**Arabidopsis thaliana At5g37990 Probable S-adenosylmethionine-dependent methyltransferase At5g37990 [Q9FKC8]**

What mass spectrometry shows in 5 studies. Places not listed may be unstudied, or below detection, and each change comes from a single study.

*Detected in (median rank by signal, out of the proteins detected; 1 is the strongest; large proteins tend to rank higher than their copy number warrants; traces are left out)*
* root — no. 1300 of 7600 (3 studies, 900 to 3900)

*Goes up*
* roots of Arabidopsis thaliana Col-0 seedlings; 300 mM mannitol vs control, 24 h: 1.8× (n=4)
* Arabidopsis thaliana Col-0 plants; nitrogen starvation vs control with nitrogen: quantified only in nitrogen starvation (n=4)
* Arabidopsis thaliana plants; nitrogen starvation vs control with nitrogen, in atg5 knockout: quantified only in atg5 N starvation (n=4)
* Arabidopsis thaliana plants; nitrogen starvation vs control with nitrogen, in atg7 knockout: quantified only in atg7 N starvation (n=4)

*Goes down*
* roots of 15-day-old Arabidopsis thaliana seedlings; ctu2 mutant vs wild type: 1.6× (n=6)
* roots of 11-day-old Arabidopsis thaliana seedlings; 10 mM KNO3 vs 1 mM KNO3, in nlp7 mutant: 2.8× (n=4)

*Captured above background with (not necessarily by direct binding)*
* anti-FLAG pull-downs from roots of Arabidopsis thaliana fei1fei2 seedlings; FLAG-tagged wild-type HSP70-1 pull-down vs untagged control: 2.2× (n=6)